# PA3123 (RidA family protein), Pseudomonas aeruginosa [Q9HZA1]

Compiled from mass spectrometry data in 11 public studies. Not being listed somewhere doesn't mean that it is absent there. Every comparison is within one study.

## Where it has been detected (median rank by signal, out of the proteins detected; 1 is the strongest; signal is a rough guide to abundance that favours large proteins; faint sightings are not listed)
cultured cells	no. 1300 of 2800 (9 studies, middle half 720 to 1700)
cultured cells (Pseudomonas aeruginosa with Pseudomonas phage phiKZ)	no. 1700 of 3000 (2 studies, 1000 to 2300)
intracellular in epithelial cells (Pseudomonas aeruginosa with Homo sapiens)	no. 2700 of 4200 (1 study)

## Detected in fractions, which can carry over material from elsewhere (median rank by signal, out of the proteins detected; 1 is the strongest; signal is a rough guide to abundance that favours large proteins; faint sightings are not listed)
cultured cells, soluble fraction	no. 670 of 2200 (1 study)

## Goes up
hydrogen peroxide (2 h) vs untreated 2 h control [Pseudomonas aeruginosa clinical isolate LESB58 grown in cation-adjusted Mueller-Hinton broth]: 1.8-fold (n=4)

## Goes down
oxaborole-resistant mutant 5 vs wild type [Pseudomonas aeruginosa cultured in LB medium to early stationary phase]: 1.6-fold (n=4)
oxaborole-resistant mutant 11 vs wild type [Pseudomonas aeruginosa cultured in LB medium to early stationary phase]: 2.1-fold (n=4)